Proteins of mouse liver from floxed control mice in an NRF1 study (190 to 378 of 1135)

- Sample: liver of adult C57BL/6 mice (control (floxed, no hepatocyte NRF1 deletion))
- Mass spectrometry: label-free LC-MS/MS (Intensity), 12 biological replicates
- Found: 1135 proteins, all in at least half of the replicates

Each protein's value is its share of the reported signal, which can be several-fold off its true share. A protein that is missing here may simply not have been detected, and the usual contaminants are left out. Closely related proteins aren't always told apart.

- Calm3/Calm2/Calm1/… Calmodulin-3	980 ppm
- Gstk1 Glutathione S-transferase kappa 1	970 ppm
- Pfn1 Profilin-1	970 ppm
- Ppib Peptidyl-prolyl cis-trans isomerase B	970 ppm
- Aox3 Aldehyde oxidase 3	970 ppm
- Atp5f1c ATP synthase F(1) complex subunit gamma, mitochondrial	960 ppm
- Sds L-serine dehydratase/L-threonine deaminase	960 ppm
- Hsp90aa1 Heat shock protein HSP 90-alpha	960 ppm
- Me1 NADP-dependent malic enzyme	960 ppm
- Ugp2 UTP--glucose-1-phosphate uridylyltransferase	960 ppm
- Hal Histidine ammonia-lyase	960 ppm
- Ces2a Pyrethroid hydrolase Ces2a	950 ppm
- Ndrg2 Protein NDRG2	950 ppm
- Cyp2d10 Cytochrome P450 2D10	950 ppm
- Prdx4 Peroxiredoxin-4	940 ppm
- Rps3 Small ribosomal subunit protein uS3	920 ppm
- Gstt1 Glutathione S-transferase theta-1	900 ppm
- Cbr1 Carbonyl reductase [NADPH] 1	890 ppm
- Hsd17b10 3-hydroxyacyl-CoA dehydrogenase type-2	880 ppm
- Hibadh 3-hydroxyisobutyrate dehydrogenase, mitochondrial	880 ppm
- Snd1 Staphylococcal nuclease domain-containing protein 1	880 ppm
- Pnp Purine nucleoside phosphorylase	870 ppm
- Park7 Parkinson disease protein 7 homolog	860 ppm
- Atp5pd ATP synthase peripheral stalk subunit d, mitochondrial	850 ppm
- Hspe1 10 kDa heat shock protein, mitochondrial	850 ppm
- Aass Alpha-aminoadipic semialdehyde synthase, mitochondrial	850 ppm
- Ephx1 Epoxide hydrolase 1	830 ppm
- Ak3 GTP:AMP phosphotransferase AK3, mitochondrial	830 ppm
- Cyb5r3 NADH-cytochrome b5 reductase 3	830 ppm
- Phb2 Prohibitin-2	820 ppm
- Idh2 Isocitrate dehydrogenase [NADP], mitochondrial	800 ppm
- Abcd3 ATP-binding cassette sub-family D member 3	800 ppm
- Bphl Serine hydrolase BPHL	800 ppm
- Aifm1 Apoptosis-inducing factor 1, mitochondrial	800 ppm
- Spr Sepiapterin reductase	790 ppm
- Abhd14b Putative protein-lysine deacylase ABHD14B	790 ppm
- Atp5mf ATP synthase F(0) complex subunit f, mitochondrial	790 ppm
- Esd S-formylglutathione hydrolase	780 ppm
- Aldh3a2 Aldehyde dehydrogenase family 3 member A2	780 ppm
- Cox6b1 Cytochrome c oxidase subunit 6B1	770 ppm
- Sdhb Succinate dehydrogenase [ubiquinone] iron-sulfur subunit, mitochondrial	760 ppm
- Aldh1b1 Aldehyde dehydrogenase X, mitochondrial	760 ppm
- Hnrnpk Heterogeneous nuclear ribonucleoprotein K	760 ppm
- Slc27a2 Long-chain fatty acid transport protein 2	750 ppm
- Atp5pb ATP synthase peripheral stalk subunit b, mitochondrial	750 ppm
- Serpina1d Alpha-1-antitrypsin 1-4	750 ppm
- Cyp2e1 Cytochrome P450 2E1	740 ppm
- Agxt Alanine--glyoxylate aminotransferase	740 ppm
- Por NADPH--cytochrome P450 reductase	740 ppm
- Grhpr Glyoxylate reductase/hydroxypyruvate reductase	740 ppm
- Pbld1 Phenazine biosynthesis-like domain-containing protein 1	740 ppm
- Ywhaz 14-3-3 protein zeta/delta	730 ppm
- Tufm Elongation factor Tu, mitochondrial	730 ppm
- Ak2 Adenylate kinase 2, mitochondrial	730 ppm
- Rps27a/Uba52/Ubb/… Ubiquitin-ribosomal protein eS31 fusion protein	730 ppm
- Gpi Glucose-6-phosphate isomerase	720 ppm
- Rplp0 Large ribosomal subunit protein uL10	720 ppm
- Dpys Dihydropyrimidinase	710 ppm
- Akr1d1 Aldo-keto reductase family 1 member D1	710 ppm
- Acadm Medium-chain specific acyl-CoA dehydrogenase, mitochondrial	710 ppm
- Sod2 Superoxide dismutase [Mn], mitochondrial	710 ppm
- Ugt1a1 UDP-glucuronosyltransferase 1A1	700 ppm
- H3c2 Histone H3.2	700 ppm
- Msra Mitochondrial peptide methionine sulfoxide reductase	690 ppm
- Ces1 Liver carboxylesterase 1	690 ppm
- Urah 5-hydroxyisourate hydrolase	690 ppm
- Ugdh UDP-glucose 6-dehydrogenase	690 ppm
- Fh Fumarate hydratase, mitochondrial	680 ppm
- Rpl4 Large ribosomal subunit protein uL4	680 ppm
- Cpt2 Carnitine O-palmitoyltransferase 2, mitochondrial	660 ppm
- Rpl10/Rpl10l Large ribosomal subunit protein uL16	650 ppm
- Glo1 Lactoylglutathione lyase	650 ppm
- Nudt7 Peroxisomal coenzyme A diphosphatase NUDT7	640 ppm
- Ywhae 14-3-3 protein epsilon	630 ppm
- Atp5pf ATP synthase peripheral stalk subunit F6, mitochondrial	620 ppm
- Cycs Cytochrome c, somatic	620 ppm
- Anxa5 Annexin A5	620 ppm
- Eef1g Elongation factor 1-gamma	620 ppm
- Dld Dihydrolipoyl dehydrogenase, mitochondrial	620 ppm
- Comt Catechol O-methyltransferase	620 ppm
- Cyp2f2 Cytochrome P450 2F2	620 ppm
- Pcbd1 Pterin-4-alpha-carbinolamine dehydratase	610 ppm
- Dlst Dihydrolipoyllysine-residue succinyltransferase component of 2-oxoglutarate dehydrogenase complex, mitochondrial	610 ppm
- Phb1 Prohibitin 1	610 ppm
- Hacl1 2-hydroxyacyl-CoA lyase 1	600 ppm
- Akr7a2 Aflatoxin B1 aldehyde reductase member 2	600 ppm
- C3 Complement C3	600 ppm
- Cyp2c29 Cytochrome P450 2C29	600 ppm
- Tubb2a/Tubb2b Tubulin beta-2A chain	600 ppm
- Pzp Pregnancy zone protein	600 ppm
- Tgm2 Protein-glutamine gamma-glutamyltransferase 2	590 ppm
- Sucla2 Succinate--CoA ligase [ADP-forming] subunit beta, mitochondrial	590 ppm
- Mug1 Murinoglobulin-1	590 ppm
- Ndufs1 NADH-ubiquinone oxidoreductase 75 kDa subunit, mitochondrial	580 ppm
- Eef1d Elongation factor 1-delta	580 ppm
- Rpn1 Dolichyl-diphosphooligosaccharide--protein glycosyltransferase subunit 1	580 ppm
- Rrbp1 Ribosome-binding protein 1	570 ppm
- Pdhb Pyruvate dehydrogenase E1 component subunit beta, mitochondrial	570 ppm
- Mif Macrophage migration inhibitory factor	570 ppm
- Cs Citrate synthase, mitochondrial	560 ppm
- Rps19 Small ribosomal subunit protein eS19	560 ppm
- Nit2 Omega-amidase NIT2	560 ppm
- Gm4952 Glycine N-acyltransferase-like protein	550 ppm
- Rpl12 Large ribosomal subunit protein uL11	540 ppm
- Acaa1a 3-ketoacyl-CoA thiolase A, peroxisomal	540 ppm
- Slc25a3 Solute carrier family 25 member 3	530 ppm
- Rps8 Small ribosomal subunit protein eS8	530 ppm
- Amacr Alpha-methylacyl-CoA racemase	530 ppm
- Akr1c13 Aldo-keto reductase family 1 member C13	530 ppm
- Cox6c Cytochrome c oxidase subunit 6C	530 ppm
- Gulo L-gulonolactone oxidase	520 ppm
- Gatd3 Glutamine amidotransferase-like class 1 domain-containing protein 3, mitochondrial	510 ppm
- Rps3a Small ribosomal subunit protein eS1	510 ppm
- Hagh Hydroxyacylglutathione hydrolase, mitochondrial	500 ppm
- Ttc36 Tetratricopeptide repeat protein 36	500 ppm
- Cyp2d9 Cytochrome P450 2D9	500 ppm, found in 7 of 12
- Timm13 Mitochondrial import inner membrane translocase subunit Tim13	490 ppm
- Pcca Propionyl-CoA carboxylase alpha chain, mitochondrial	490 ppm
- Rps4x Small ribosomal subunit protein eS4	480 ppm
- Rpl15 Large ribosomal subunit protein eL15	480 ppm
- Aspdh Aspartate dehydrogenase domain-containing protein	480 ppm
- Pck1 Phosphoenolpyruvate carboxykinase, cytosolic [GTP]	470 ppm
- Agmat Guanidino acid hydrolase, mitochondrial	470 ppm
- Cyc1 Cytochrome c1, heme protein, mitochondrial	470 ppm
- Gdi2 Rab GDP dissociation inhibitor beta	470 ppm
- Pon1 Serum paraoxonase/arylesterase 1	460 ppm
- Pccb Propionyl-CoA carboxylase beta chain, mitochondrial	460 ppm
- Rpl30 Large ribosomal subunit protein eL30	460 ppm
- Atp5f1d ATP synthase F(1) complex subunit delta, mitochondrial	460 ppm
- Rps6 Small ribosomal subunit protein eS6	450 ppm
- Prdx3 Thioredoxin-dependent peroxide reductase, mitochondrial	450 ppm
- Iqgap2 Ras GTPase-activating-like protein IQGAP2	450 ppm
- Sult1d1 Sulfotransferase 1 family member D1	440 ppm
- Uba1 Ubiquitin-like modifier-activating enzyme 1	440 ppm
- Shmt2 Serine hydroxymethyltransferase, mitochondrial	440 ppm
- Hdlbp Vigilin	440 ppm
- Iigp1 Interferon-inducible GTPase 1	440 ppm
- Hint2 Adenosine 5'-monophosphoramidase HINT2	440 ppm
- Rps28 Small ribosomal subunit protein eS28	430 ppm
- Mccc1 Methylcrotonoyl-CoA carboxylase subunit alpha, mitochondrial	430 ppm
- Pls3 Plastin-3	430 ppm
- Isoc2a Isochorismatase domain-containing protein 2A	430 ppm
- Rpl5 Large ribosomal subunit protein uL18	420 ppm
- Ctsd Cathepsin D	420 ppm
- Atp1a1 Sodium/potassium-transporting ATPase subunit alpha-1	420 ppm
- Uqcrb Cytochrome b-c1 complex subunit 7	420 ppm
- Q91V76 Ester hydrolase C11orf54 homolog	420 ppm
- Aldh1a7 Aldehyde dehydrogenase, cytosolic 1	420 ppm
- Cisd1 CDGSH iron-sulfur domain-containing protein 1	420 ppm
- Cyp2a12 Cytochrome P450 2A12	420 ppm
- Serpina3k Serine protease inhibitor A3K	410 ppm
- Pcbp1 Poly(rC)-binding protein 1	410 ppm
- Arhgdia Rho GDP-dissociation inhibitor 1	410 ppm
- Rpl13 Large ribosomal subunit protein eL13	410 ppm
- Rpl18 Large ribosomal subunit protein eL18	400 ppm
- Qprt Nicotinate-nucleotide pyrophosphorylase [carboxylating]	400 ppm
- Ivd Isovaleryl-CoA dehydrogenase, mitochondrial	400 ppm
- Sult1a1 Sulfotransferase 1A1	400 ppm
- Hsd11b1 11-beta-hydroxysteroid dehydrogenase 1	400 ppm
- Sec14l4 SEC14-like protein 4	400 ppm
- Ndufs3 NADH dehydrogenase [ubiquinone] iron-sulfur protein 3, mitochondrial	400 ppm
- Baat Bile acid-CoA:amino acid N-acyltransferase	400 ppm
- Ywhag 14-3-3 protein gamma	390 ppm
- Hnrnpu Heterogeneous nuclear ribonucleoprotein U	390 ppm
- Alad Delta-aminolevulinic acid dehydratase	390 ppm
- Rpl11 Large ribosomal subunit protein uL5	390 ppm
- Bckdha 2-oxoisovalerate dehydrogenase subunit alpha, mitochondrial	390 ppm
- Psme1 Proteasome activator complex subunit 1	390 ppm
- Pecr Peroxisomal trans-2-enoyl-CoA reductase	390 ppm
- Rps2 Small ribosomal subunit protein uS5	390 ppm
- Vim Vimentin	380 ppm
- Suox Sulfite oxidase, mitochondrial	380 ppm
- Hint1 Adenosine 5'-monophosphoramidase HINT1	380 ppm
- Agxt2 Alanine--glyoxylate aminotransferase 2, mitochondrial	380 ppm
- Cryz Quinone oxidoreductase	370 ppm
- Uqcrfs1 Cytochrome b-c1 complex subunit Rieske, mitochondrial	370 ppm, found in 11 of 12
- Psma7/Psma8 Proteasome subunit alpha type-7	370 ppm
- Slc25a15 Mitochondrial ornithine transporter 1	370 ppm
- Ttpa Alpha-tocopherol transfer protein	370 ppm
- Ces3b Carboxylesterase 3B	370 ppm
- Rdx Radixin	360 ppm
- Immt MICOS complex subunit Mic60	360 ppm
- Ganab Neutral alpha-glucosidase AB	360 ppm
- Atp5me ATP synthase F(0) complex subunit e, mitochondrial	360 ppm
- Hmgcl Hydroxymethylglutaryl-CoA lyase, mitochondrial	360 ppm
- Pipox Peroxisomal sarcosine oxidase	360 ppm
- Stard10 START domain-containing protein 10	350 ppm
- Rps18 Small ribosomal subunit protein uS13	350 ppm
- Rpl22 Large ribosomal subunit protein eL22	350 ppm